Central carbon metabolites and amino acids in mouse CD8 T cells during graft-versus-host disease

In graft-versus-host disease, donor T cells transferred with a bone marrow transplant become activated against the recipient. CD8 T cells were purified from mice seven days after transplantation and compared with naive CD8 T cells, after both were stimulated for one hour with anti-CD3/CD28 antibodies and 13C-labelled palmitate. Organic acids and amino acids were measured by gas chromatography-mass spectrometry.

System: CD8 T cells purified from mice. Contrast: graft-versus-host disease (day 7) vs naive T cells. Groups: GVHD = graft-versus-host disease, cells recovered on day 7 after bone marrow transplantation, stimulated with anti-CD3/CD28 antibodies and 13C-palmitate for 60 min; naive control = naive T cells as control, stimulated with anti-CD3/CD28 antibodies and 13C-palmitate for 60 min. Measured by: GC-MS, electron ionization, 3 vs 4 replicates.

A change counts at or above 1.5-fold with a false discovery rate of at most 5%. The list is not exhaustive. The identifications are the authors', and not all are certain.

Of 6 compounds compared, 2 were higher and none lower in “GVHD” than in “naive control”.

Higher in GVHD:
Aspartic acid: 2.1×, 3/3 agree, q=0.02; Glutamic acid: 2.1×, 3/3 agree, q=0.02.

Aspartate and glutamate both roughly double; these are linked through transamination and the TCA cycle and feed nucleotide and protein synthesis in activated, dividing T cells. The comparison is between cells activated in vivo and resting naive cells, so many aspects of activation differ at once.